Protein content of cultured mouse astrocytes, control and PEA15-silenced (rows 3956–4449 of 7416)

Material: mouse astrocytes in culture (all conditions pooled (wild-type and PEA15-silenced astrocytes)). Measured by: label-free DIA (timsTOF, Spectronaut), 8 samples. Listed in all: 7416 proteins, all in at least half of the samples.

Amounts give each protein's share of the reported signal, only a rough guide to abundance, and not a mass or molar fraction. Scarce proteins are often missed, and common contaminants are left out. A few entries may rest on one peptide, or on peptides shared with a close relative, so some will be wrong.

gene_name,description,amount (ppm)
Coa7,Cytochrome c oxidase assembly factor 7,28
Tmem260,Protein O-mannosyl-transferase TMEM260,28
Clpx,"ATP-dependent clpX-like chaperone, mitochondrial",28
Lbh,Protein LBH,28
Traf3,TNF receptor-associated factor 3,28
Tctn1,Tectonic-1,28
Abhd5,1-acylglycerol-3-phosphate O-acyltransferase ABHD5,28
Pdzd8,PDZ domain-containing protein 8,28
Tmem129,E3 ubiquitin-protein ligase TM129,28
Lig1,DNA ligase 1,28
Atpaf1,ATP synthase mitochondrial F1 complex assembly factor 1,28
Wdr59,GATOR2 complex protein WDR59,28
Terf2,Telomeric repeat-binding factor 2,28
Scyl3,Protein-associating with the carboxyl-terminal domain of ezrin,27
Bola2,BolA-like protein 2,27
Mrc1,Macrophage mannose receptor 1,27
Serpinb6,Serpin B6,27
Rprd1a,Regulation of nuclear pre-mRNA domain-containing protein 1A,27
Hdac6,Protein deacetylase HDAC6,27
Ppp3r1,Calcineurin subunit B type 1,27
Osmr,Oncostatin-M-specific receptor subunit beta,27
Ace,Angiotensin-converting enzyme,27
Hint3,Adenosine 5'-monophosphoramidase HINT3,27
Nmes1,Normal mucosa of esophagus-specific gene 1 protein,27
Dynlt3,Dynein light chain Tctex-type 3,27
Maz,Myc-associated zinc finger protein,27
Wls,Protein wntless homolog,27
Ctnnd2,Catenin delta-2,27
P3h3,Prolyl 3-hydroxylase 3,27
Swap70,Switch-associated protein 70,27
Katnal1,Katanin p60 ATPase-containing subunit A-like 1,27
Atf7ip,Activating transcription factor 7-interacting protein 1,27
Rpa2,Replication protein A 32 kDa subunit,27
Dclk2,Serine/threonine-protein kinase DCLK2,27
Virma,Protein virilizer homolog,27
Baz2a,Bromodomain adjacent to zinc finger domain protein 2A,27
Klc3,Kinesin light chain 3,27
Surf6,Surfeit locus protein 6,27
Mrpl14,Large ribosomal subunit protein uL14m,27
Galns,N-acetylgalactosamine-6-sulfatase,27
Jarid2,Protein Jumonji,27
Myo9a,Unconventional myosin-IXa,27
Nf2,Merlin,27
Thoc6,THO complex subunit 6 homolog,27
Synj1,Synaptojanin-1,27
Sepsecs,O-phosphoseryl-tRNA(Sec) selenium transferase,27
Slfn5,Schlafen family member 5,27
Son,Protein SON,27
Ccdc85c,Coiled-coil domain-containing protein 85C,27
Crip3,Cysteine-rich protein 3,27
Golga4,Golgin subfamily A member 4,27
Gtf3c1,General transcription factor 3C polypeptide 1,27
Nudt19,Acyl-coenzyme A diphosphatase NUDT19,27
Pak3,Serine/threonine-protein kinase PAK 3,27
Cdipt,CDP-diacylglycerol--inositol 3-phosphatidyltransferase,27
Cep128,Centrosomal protein of 128 kDa,27
Hexim1,Protein HEXIM1,27
Abhd11,sn-1-specific diacylglycerol lipase ABHD11,27
Uck1,Uridine-cytidine kinase 1,27
Pin4,Peptidyl-prolyl cis-trans isomerase NIMA-interacting 4,27
Hdac8,Histone deacetylase 8,27
Sorcs1,VPS10 domain-containing receptor SorCS1,27
Xrcc1,DNA repair protein XRCC1,27
Decr2,"Peroxisomal 2,4-dienoyl-CoA reductase [(3E)-enoyl-CoA-producing]",27
Cntrob,Centrobin,27
Rgl3,Ral guanine nucleotide dissociation stimulator-like 3,27
Slc30a7,Zinc transporter 7,27
Timm10b,Mitochondrial import inner membrane translocase subunit Tim10 B,27
Aldh1a7,"Aldehyde dehydrogenase, cytosolic 1",27
Trim67,Tripartite motif-containing protein 67,27
Pmm1,Phosphomannomutase 1,27
Cox20,"Cytochrome c oxidase assembly protein COX20, mitochondrial",27
Trmu,Mitochondrial tRNA-specific 2-thiouridylase 1,27
Camlg,Guided entry of tail-anchored proteins factor CAMLG,27
Ado,2-aminoethanethiol dioxygenase,27
Mdc1,Mediator of DNA damage checkpoint protein 1,27
Ddx27,Probable ATP-dependent RNA helicase DDX27,27
Tmed3,Transmembrane emp24 domain-containing protein 3,27
Tatdn1,Deoxyribonuclease TATDN1,27
Nphp1,Nephrocystin-1,27
Nedd1,Protein NEDD1,27
Mon1a,Vacuolar fusion protein MON1 homolog A,27
Prorsd1,Prolyl-tRNA synthetase associated domain-containing protein 1,27
Nkiras2,NF-kappa-B inhibitor-interacting Ras-like protein 2,27
Arpp19,cAMP-regulated phosphoprotein 19,27
Itm2c,Integral membrane protein 2C,27
Sf3a2,Splicing factor 3A subunit 2,27
Cux1,Protein CASP,27
Rnd3,Rho-related GTP-binding protein RhoE,27
Shmt1,"Serine hydroxymethyltransferase, cytosolic",27
Cnmd,Leukocyte cell-derived chemotaxin 1,27
Baz1b,Tyrosine-protein kinase BAZ1B,27
Vars2,"Valine--tRNA ligase, mitochondrial",27
Tmem63a,Mechanosensitive cation channel TMEM63A,27
Pdpk1,3-phosphoinositide-dependent protein kinase 1,27
Pdrg1,p53 and DNA damage-regulated protein 1,27
Mtx2,Metaxin-2,27
Brcc3,Lys-63-specific deubiquitinase BRCC36,27
Tctn2,Tectonic-2,27
Sf3b4,Splicing factor 3B subunit 4,27
Pip4k2c,Phosphatidylinositol 5-phosphate 4-kinase type-2 gamma,27
Ctu1,Cytoplasmic tRNA 2-thiolation protein 1,27
Rrp9,U3 small nucleolar RNA-interacting protein 2,26
Nfasc,Neurofascin,26
Lancl2,LanC-like protein 2,26
Prkd2,Serine/threonine-protein kinase D2,26
Sipa1,Signal-induced proliferation-associated protein 1,26
Rsph1,Radial spoke head 1 homolog,26
Pdk2,"[Pyruvate dehydrogenase (acetyl-transferring)] kinase isozyme 2, mitochondrial",26
Borcs7,BLOC-1-related complex subunit 7,26
Tut4,Terminal uridylyltransferase 4,26
Csrp2,Cysteine and glycine-rich protein 2,26
Wdtc1,WD and tetratricopeptide repeats protein 1,26
Cmc2,COX assembly mitochondrial protein 2 homolog,26
Xylt2,Xylosyltransferase 2,26
Kyat1,Kynurenine--oxoglutarate transaminase 1,26
Rrp7a,Ribosomal RNA-processing protein 7 homolog A,26
Apc,Adenomatous polyposis coli protein,26
Epb41,Protein 4.1,26
Znf622,Cytoplasmic 60S subunit biogenesis factor ZNF622,26
Rab28,Ras-related protein Rab-28,26
Exosc7,Exosome complex exonuclease RRP42,26
Ddx54,ATP-dependent RNA helicase DDX54,26
Casp6,Caspase-6,26
Thada,tRNA (32-2'-O)-methyltransferase regulator THADA,26
Stx5,Syntaxin-5,26
Smarcal1,SWI/SNF-related matrix-associated actin-dependent regulator of chromatin subfamily A-like protein 1,26
Pml,Protein PML,26
Chm,Rab proteins geranylgeranyltransferase component A 1,26
Dpp8,Dipeptidyl peptidase 8,26
Sesn2,Sestrin-2,26
Cops7a,COP9 signalosome complex subunit 7a,26
Poldip3,Polymerase delta-interacting protein 3,26
Prag1,Inactive tyrosine-protein kinase PRAG1,26
Spag8,Sperm-associated antigen 8,26
Msr1,Macrophage scavenger receptor types I and II,26
Dapk3,Death-associated protein kinase 3,26
Thtpa,Thiamine-triphosphatase,26
Whr1,Winged helix repair factor 1,26
Pdcd2,Programmed cell death protein 2,26
Rras2,Ras-related protein R-Ras2,26
Pxk,PX domain-containing protein kinase-like protein,26
Arhgef17,Rho guanine nucleotide exchange factor 17,26
Trim21,E3 ubiquitin-protein ligase TRIM21,26
Lnpk,Endoplasmic reticulum junction formation protein lunapark,26
Cyp20a1,Cytochrome P450 20A1,26
Fam185a,Protein FAM185A,26
Exosc2,Exosome complex component RRP4,26
D3Ertd751e,UPF0462 protein C4orf33 homolog,26
Degs1,Sphingolipid delta(4)-desaturase DES1,26
Rpl26,Large ribosomal subunit protein uL24,26
Mocs3,Adenylyltransferase and sulfurtransferase MOCS3,26
Crnkl1,Crooked neck-like protein 1,26
Phaf1,Phagosome assembly factor 1,26
Plcb3,"1-phosphatidylinositol 4,5-bisphosphate phosphodiesterase beta-3",26
Ppie,Peptidyl-prolyl cis-trans isomerase E,26
Trmt61a,tRNA (adenine(58)-N(1))-methyltransferase catalytic subunit TRMT61A,26
Brd8,Bromodomain-containing protein 8,26
Armcx3,Armadillo repeat-containing X-linked protein 3,26
Arhgap21,Rho GTPase-activating protein 21,26
Smad4,Mothers against decapentaplegic homolog 4,26
Nars2,Asparaginyl-tRNA synthetase,26
Naa10,N-alpha-acetyltransferase 10,26
Hps5,BLOC-2 complex member HPS5,26
Asap2,"Arf-GAP with SH3 domain, ANK repeat and PH domain-containing protein 2",26
Ppil3,Peptidyl-prolyl cis-trans isomerase-like 3,26
Gcc2,GRIP and coiled-coil domain-containing protein 2,26
Ccdc127,Coiled-coil domain-containing protein 127,26
Q9D7E4,UPF0449 protein C19orf25 homolog,26
Lgals8,Galectin-8,26
Pias1,E3 SUMO-protein ligase PIAS1,26
Pik3r1,Phosphatidylinositol 3-kinase regulatory subunit alpha,26
Mbd2,Methyl-CpG-binding domain protein 2,26
Numb,Protein numb homolog,26
Gins2,DNA replication complex GINS protein PSF2,26
Srsf2,Serine/arginine-rich splicing factor 2,26
Stam2,Signal transducing adapter molecule 2,26
Nmnat3,Nicotinamide/nicotinic acid mononucleotide adenylyltransferase 3,26
Mgst3,"Glutathione S-transferase 3, mitochondrial",26
Tmem223,Transmembrane protein 223,26
Rfx4,Transcription factor RFX4,26
Sun1,SUN domain-containing protein 1,26
Acy1,Aminoacylase-1,26
Lims1,LIM and senescent cell antigen-like-containing domain protein 1,26
Rcc1l,RCC1-like G exchanging factor-like protein,26
Trmt1,tRNA (guanine(26)-N(2))-dimethyltransferase,26
Cpsf4,Cleavage and polyadenylation specificity factor subunit 4,26
Bcas3,BCAS3 microtubule associated cell migration factor,26
Snx7,Sorting nexin-7,26
Smyd5,Protein-lysine N-trimethyltransferase SMYD5,26
Dtnbp1,Dysbindin,25
Flvcr1,Choline/ethanolamine transporter FLVCR1,25
Pih1d1,PIH1 domain-containing protein 1,25
Rnf20,E3 ubiquitin-protein ligase BRE1A,25
Vps53,Vacuolar protein sorting-associated protein 53 homolog,25
Acox2,Peroxisomal acyl-coenzyme A oxidase 2,25
Psmg4,Proteasome assembly chaperone 4,25
Orai1,Calcium release-activated calcium channel protein 1,25
Rnaseh2b,Ribonuclease H2 subunit B,25
Ankib1,Ankyrin repeat and IBR domain-containing protein 1,25
Tgs1,Trimethylguanosine synthase,25
Eef1akmt2,EEF1A lysine methyltransferase 2,25
Gnaz,Guanine nucleotide-binding protein G(z) subunit alpha,25
Pigx,"GPI alpha-1,4-mannosyltransferase I, stabilizing subunit",25
Tspan14,Tetraspanin-14,25
Bckdk,Branched-chain alpha-ketoacid dehydrogenase kinase,25
Lrrc25,Leucine-rich repeat-containing protein 25,25
Slc2a8,"Solute carrier family 2, facilitated glucose transporter member 8",25
Fkbp1a,Peptidyl-prolyl cis-trans isomerase FKBP1A,25
Creld2,Protein disulfide isomerase Creld2,25
Slc25a46,Mitochondrial outer membrane protein SLC25A46,25
Limd1,LIM domain-containing protein 1,25
Iftap,Intraflagellar transport-associated protein,25
Cdc123,Translation initiation factor eIF2 assembly protein,25
Pcm1,Pericentriolar material 1 protein,25
Zmym2,Zinc finger MYM-type protein 2,25
Atp1a3,Sodium/potassium-transporting ATPase subunit alpha-3,25
Adgrg6,Adhesion G-protein coupled receptor G6,25
Armc8,Armadillo repeat-containing protein 8,25
Gripap1,GRIP1-associated protein 1,25
Ubap2,Ubiquitin-associated protein 2,25
Dnajc1,DnaJ homolog subfamily C member 1,25
Gngt2,Guanine nucleotide-binding protein G(I)/G(S)/G(O) subunit gamma-T2,25
Tiprl,TIP41-like protein,25
Tacc1,Transforming acidic coiled-coil-containing protein 1,25
Tdrd3,Tudor domain-containing protein 3,25
Sdc4,Syndecan-4,25
Kank4,KN motif and ankyrin repeat domain-containing protein 4,25
Bin3,Bridging integrator 3,25
Commd9,COMM domain-containing protein 9,25
Cyth1,Cytohesin-1,25
Rlbp1,Retinaldehyde-binding protein 1,25
Ccdc25,Coiled-coil domain-containing protein 25,25
Pus3,tRNA pseudouridine(38/39) synthase,25
Gria4,Glutamate receptor 4,25
Gosr2,Golgi SNAP receptor complex member 2,25
Acot13,Acyl-coenzyme A thioesterase 13,25
Cacnb3,Voltage-dependent L-type calcium channel subunit beta-3,25
Fsd1,Fibronectin type III and SPRY domain-containing protein 1,25
Dnajc16,DnaJ homolog subfamily C member 16,25
Antkmt,Adenine nucleotide translocase lysine N-methyltransferase,25
Peak1,Inactive tyrosine-protein kinase PEAK1,25
Cybb,NADPH oxidase 2,25
Ddr1,Epithelial discoidin domain-containing receptor 1,25
Stx16,Syntaxin-16,25
Dyrk1a,Dual specificity tyrosine-phosphorylation-regulated kinase 1A,25
Fbxo7,F-box only protein 7,25
Pmm2,Phosphomannomutase 2,25
Sdhd,"Succinate dehydrogenase [ubiquinone] cytochrome b small subunit, mitochondrial",25
Mecp2,Methyl-CpG-binding protein 2,25
Inpp5f,Phosphatidylinositide phosphatase SAC2,25
Rgl2,Ral guanine nucleotide dissociation stimulator-like 2,25
Smim12,Small integral membrane protein 12,25
Tbpl1,TATA box-binding protein-like 1,25
Ttyh1,Protein tweety homolog 1,25
Nup42,Nucleoporin NUP42,25
Ppcs,Phosphopantothenate--cysteine ligase,25
Alpg,"Alkaline phosphatase, germ cell type",25
Ptms,Parathymosin,25
Syt11,Synaptotagmin-11,25
Dnaaf3,Dynein axonemal assembly factor 3,25
Smndc1,Survival of motor neuron-related-splicing factor 30,25
Fcsk,L-fucose kinase,25
Tmem160,Transmembrane protein 160,25
Trim14,Tripartite motif-containing protein 14,25
Rsph3a/Rsph3b,Radial spoke head protein 3 homolog A,25
Gon7,EKC/KEOPS complex subunit GON7,25
Med10,Mediator of RNA polymerase II transcription subunit 10,25
Cep112,Centrosomal protein of 112 kDa,25
Ubr7,Putative E3 ubiquitin-protein ligase UBR7,25
Trrap,Transformation/transcription domain-associated protein,25
Ap3m2,AP-3 complex subunit mu-2,25
Rgs17,Regulator of G-protein signaling 17,25
Hck,Tyrosine-protein kinase HCK,25
Gnl2,Nucleolar GTP-binding protein 2,25
Agpat5,1-acyl-sn-glycerol-3-phosphate acyltransferase epsilon,25
Nwd1,NACHT domain- and WD repeat-containing protein 1,25
Myo1b,Unconventional myosin-Ib,25
Rngtt,mRNA-capping enzyme,25
Msh2,DNA mismatch repair protein Msh2,25
Spg21,Maspardin,25
Unk,RING finger protein unkempt homolog,25
Pex12,Peroxisome assembly protein 12,25
Magi1,"Membrane-associated guanylate kinase, WW and PDZ domain-containing protein 1",25
Leo1,RNA polymerase-associated protein LEO1,25
Ttc5,Tetratricopeptide repeat protein 5,25
Tp53bp2,Apoptosis-stimulating of p53 protein 2,25
Pbrm1,Protein polybromo-1,25
Adi1,Acireductone dioxygenase,25
Tnpo2,Transportin-2,24
Bbox1,Gamma-butyrobetaine dioxygenase,24
Inpp5a,Inositol polyphosphate-5-phosphatase A,24
Mrtfa,Myocardin-related transcription factor A,24
Zfyve1,Zinc finger FYVE domain-containing protein 1,24
Lrrfip1,Leucine-rich repeat flightless-interacting protein 1,24
Dop1b,Protein DOP1B,24
Mrtfb,Myocardin-related transcription factor B,24
Pde4dip,Myomegalin,24
Vma22,Vacuolar ATPase assembly protein VMA22,24
Fn3krp,Ketosamine-3-kinase,24
Ormdl3,ORM1-like protein 3,24
Surf1,Surfeit locus protein 1,24
Mettl16,RNA N(6)-adenosine-methyltransferase METTL16,24
Rab24,Ras-related protein Rab-24,24
Igf1r,Insulin-like growth factor 1 receptor,24
Ctnnal1,Alpha-catulin,24
Rpp38,Ribonuclease P protein subunit p38,24
Mipep,Mitochondrial intermediate peptidase,24
Utp20,Small subunit processome component 20 homolog,24
Smpd4,Sphingomyelin phosphodiesterase 4,24
Trim34a,E3 ubiquitin-protein ligase TRIM34A,24
Fbxo28,F-box only protein 28,24
Dcp1a,mRNA-decapping enzyme 1A,24
Dmac2,Distal membrane-arm assembly complex protein 2,24
Cdan1,Codanin-1,24
Gsk3a,Glycogen synthase kinase-3 alpha,24
Adgrl3,Adhesion G protein-coupled receptor L3,24
Cth,Cystathionine gamma-lyase,24
Mblac2,Acyl-coenzyme A thioesterase MBLAC2,24
Ptrh2,"Peptidyl-tRNA hydrolase 2, mitochondrial",24
Fgf2,Fibroblast growth factor 2,24
Rpe,Ribulose-phosphate 3-epimerase,24
Cdc42bpg,Serine/threonine-protein kinase MRCK gamma,24
Srxn1,Sulfiredoxin-1,24
Cd68,Macrosialin,24
Acp5,Tartrate-resistant acid phosphatase type 5,24
Casq1,Calsequestrin-1,24
Pik3c3,Phosphatidylinositol 3-kinase catalytic subunit type 3,24
Banf1,Barrier-to-autointegration factor,24
Edem3,ER degradation-enhancing alpha-mannosidase-like protein 3,24
Dnph1,5-hydroxymethyl-dUMP N-hydrolase,24
Skap2,Src kinase-associated phosphoprotein 2,24
Limd2,LIM domain-containing protein 2,24
Seh1l,Nucleoporin SEH1,24
Ubxn4,UBX domain-containing protein 4,24
Cep135,Centrosomal protein of 135 kDa,24
P3h1,Prolyl 3-hydroxylase 1,24
Trpv2,Transient receptor potential cation channel subfamily V member 2,24
Mrpl42,Large ribosomal subunit protein mL42,24
Stk38l,Serine/threonine-protein kinase 38-like,24
Cltb,Clathrin light chain B,24
Cc2d2a,Coiled-coil and C2 domain-containing protein 2A,24
Ephb2,Ephrin type-B receptor 2,24
St3gal6,"Type 2 lactosamine alpha-2,3-sialyltransferase",24
Tmx4,Thioredoxin-related transmembrane protein 4,24
Polr1d,DNA-directed RNA polymerases I and III subunit RPAC2,24
Paox,Peroxisomal N(1)-acetyl-spermine/spermidine oxidase,24
Rbms3,"RNA-binding motif, single-stranded-interacting protein 3",24
Ranbp10,Ran-binding protein 10,24
Ccdc12,Coiled-coil domain-containing protein 12,24
Cds2,Phosphatidate cytidylyltransferase 2,24
Phykpl,5-phosphohydroxy-L-lysine phospho-lyase,24
Ankrd13d,Ankyrin repeat domain-containing protein 13D,24
Fah,Fumarylacetoacetase,24
Metap1d,"Methionine aminopeptidase 1D, mitochondrial",24
Larp1,La-related protein 1,24
Ptprs,Receptor-type tyrosine-protein phosphatase S,24
Stat5b,Signal transducer and activator of transcription 5B,24
Mapk9,Mitogen-activated protein kinase 9,24
Arfgap3,ADP-ribosylation factor GTPase-activating protein 3,24
Adap2,Arf-GAP with dual PH domain-containing protein 2,24
Tmem168,Transmembrane protein 168,24
Mapk12,Mitogen-activated protein kinase 12,24
Nif3l1,NIF3-like protein 1,24
Gipc1,PDZ domain-containing protein GIPC1,24
Trpc4ap,Short transient receptor potential channel 4-associated protein,24
Med4,Mediator of RNA polymerase II transcription subunit 4,24
Csf1,Macrophage colony-stimulating factor 1,24
Kirrel1,Kin of IRRE-like protein 1,24
Ythdf3,YTH domain-containing family protein 3,24
Stab1,Stabilin-1,24
Plekhm1,Pleckstrin homology domain-containing family M member 1,24
Hccs,Holocytochrome c-type synthase,24
Chpf,Chondroitin sulfate synthase 2,24
Ccnd2,G1/S-specific cyclin-D2,24
Smc2,Structural maintenance of chromosomes protein 2,24
Rfc3,Replication factor C subunit 3,24
Cryzl2,Quinone oxidoreductase-like protein 2,24
Irf3,Interferon regulatory factor 3,24
Alpl,"Alkaline phosphatase, tissue-nonspecific isozyme",24
Rpia,Ribose-5-phosphate isomerase,24
Wwox,WW domain-containing oxidoreductase,24
Ubr3,E3 ubiquitin-protein ligase UBR3,24
Rabepk,Rab9 effector protein with kelch motifs,24
Ddx41,Probable ATP-dependent RNA helicase DDX41,24
Drc7,Dynein regulatory complex subunit 7,24
Rapgef3,Rap guanine nucleotide exchange factor 3,24
Lsm14a,Protein LSM14 homolog A,24
Relb,Transcription factor RelB,24
Dhrs13,Dehydrogenase/reductase SDR family member 13,24
Phlpp1,PH domain leucine-rich repeat-containing protein phosphatase 1,24
Tbrg4,FAST kinase domain-containing protein 4,24
Kctd5,BTB/POZ domain-containing protein KCTD5,24
Stxbp5,Syntaxin-binding protein 5,24
Map3k20,Mitogen-activated protein kinase kinase kinase 20,24
Tab2,TGF-beta-activated kinase 1 and MAP3K7-binding protein 2,23
Reep5,Receptor expression-enhancing protein 5,23
Agfg2,Arf-GAP domain and FG repeat-containing protein 2,23
Ralgapb,Ral GTPase-activating protein subunit beta,23
Ldah,Lipid droplet-associated hydrolase,23
Slc25a36,Solute carrier family 25 member 36,23
Nop10,H/ACA ribonucleoprotein complex subunit 3,23
Prkcd,Protein kinase C delta type,23
Haus7,HAUS augmin-like complex subunit 7,23
Tbc1d5,TBC1 domain family member 5,23
Tmem41a,Transmembrane protein 41A,23
Abcd1,ATP-binding cassette sub-family D member 1,23
Slc25a23,Mitochondrial adenyl nucleotide antiporter SLC25A23,23
Fuca2,Plasma alpha-L-fucosidase,23
Epn2,Epsin-2,23
Clcn5,H(+)/Cl(-) exchange transporter 5,23
Slc2a6,"Solute carrier family 2, facilitated glucose transporter member 6",23
Tmem19,Transmembrane protein 19,23
Rhbdd2,Rhomboid domain-containing protein 2,23
Cd9,CD9 antigen,23
Mms19,MMS19 nucleotide excision repair protein homolog,23
Icoslg,ICOS ligand,23
Reps1,RalBP1-associated Eps domain-containing protein 1,23
Slc9a1,Sodium/hydrogen exchanger 1,23
Naa40,N-alpha-acetyltransferase 40,23
Cant1,Soluble calcium-activated nucleotidase 1,23
Rgs3,Regulator of G-protein signaling 3,23
Ctnnbip1,Beta-catenin-interacting protein 1,23
Nrbp2,Nuclear receptor-binding protein 2,23
Pip4k2b,Phosphatidylinositol 5-phosphate 4-kinase type-2 beta,23
Insr,Insulin receptor,23
Parp14,Protein mono-ADP-ribosyltransferase PARP14,23
Dennd6a,Protein DENND6A,23
Psmb9,Proteasome subunit beta type-9,23
Snx13,Sorting nexin-13,23
Snrpd1,Small nuclear ribonucleoprotein Sm D1,23
Fars2,"Phenylalanine--tRNA ligase, mitochondrial",23
Slc7a1,High affinity cationic amino acid transporter 1,23
Rps6kb2,Ribosomal protein S6 kinase beta-2,23
Paxbp1,PAX3- and PAX7-binding protein 1,23
Ppfia2,Liprin-alpha-2,23
Rhpn1,Rhophilin-1,23
Tdg,G/T mismatch-specific thymine DNA glycosylase,23
Lrrc49,Leucine-rich repeat-containing protein 49,23
Tnfaip8,Tumor necrosis factor alpha-induced protein 8,23
Atrn,Attractin,23
Tlr2,Toll-like receptor 2,23
Med12,Mediator of RNA polymerase II transcription subunit 12,23
Pyroxd2,Pyridine nucleotide-disulfide oxidoreductase domain-containing protein 2,23
Fn1,Fibronectin,23
Usp11,Ubiquitin carboxyl-terminal hydrolase 11,23
Mcat,"Malonyl-CoA-acyl carrier protein transacylase, mitochondrial",23
Q9QXA1,Cysteine and histidine-rich protein 1,23
Srbd1,S1 RNA-binding domain-containing protein 1,23
Cep170b,Centrosomal protein of 170 kDa protein B,23
Asah2,Neutral ceramidase,23
Glrx2,"Glutaredoxin-2, mitochondrial",23
Wasf2,Actin-binding protein WASF2,23
Ncoa5,Nuclear receptor coactivator 5,23
Pex10,Peroxisome biogenesis factor 10,23
Zpr1,Zinc finger protein ZPR1,23
Bltp2,Bridge-like lipid transfer protein family member 2,23
Pgpep1,Pyroglutamyl-peptidase 1,23
Slc35a2,UDP-galactose translocator,23
Dock6,Dedicator of cytokinesis protein 6,23
Kctd6,BTB/POZ domain-containing protein KCTD6,23
Pitpnm2,Membrane-associated phosphatidylinositol transfer protein 2,23
Qrsl1,"Glutamyl-tRNA(Gln) amidotransferase subunit A, mitochondrial",23
Adam9,Disintegrin and metalloproteinase domain-containing protein 9,23
Map3k7,Mitogen-activated protein kinase kinase kinase 7,23
Pgm2l1,"Glucose 1,6-bisphosphate synthase",23
Qsox2,Sulfhydryl oxidase 2,23
Igbp1,Immunoglobulin-binding protein 1,23
Xpo6,Exportin-6,23
Prkag1,5'-AMP-activated protein kinase subunit gamma-1,23
Papss2,Bifunctional 3'-phosphoadenosine 5'-phosphosulfate synthase 2,23
Tmem63b,Mechanosensitive cation channel TMEM63B,23
Polr3b,DNA-directed RNA polymerase III subunit RPC2,23
Plscr3,Phospholipid scramblase 3,23
Zw10,Centromere/kinetochore protein zw10 homolog,23
Ccr1,C-C chemokine receptor type 1,23
Frmd4a,FERM domain-containing protein 4A,23
Mrpl53,Large ribosomal subunit protein mL53,23
Ppp4r4,Serine/threonine-protein phosphatase 4 regulatory subunit 4,23
Pomgnt1,"Protein O-linked-mannose beta-1,2-N-acetylglucosaminyltransferase 1",23
Angel2,Protein angel homolog 2,23
Rfk,Riboflavin kinase,23
Gle1,mRNA export factor GLE1,23
Mrps30,Large ribosomal subunit protein mL65,23
Tor2a,Torsin-2A,23
Spata13,Spermatogenesis-associated protein 13,23
Txndc9,Thioredoxin domain-containing protein 9,23
Mblac1,Metallo-beta-lactamase domain-containing protein 1,23
Efr3b,Protein EFR3 homolog B,23
Nol9,Polynucleotide 5'-hydroxyl-kinase NOL9,23
Dnmt3a,DNA (cytosine-5)-methyltransferase 3A,23
Pex14,Peroxisomal membrane protein PEX14,23
Lrrc46,Leucine-rich repeat-containing protein 46,23
Dimt1,Dimethyladenosine transferase,23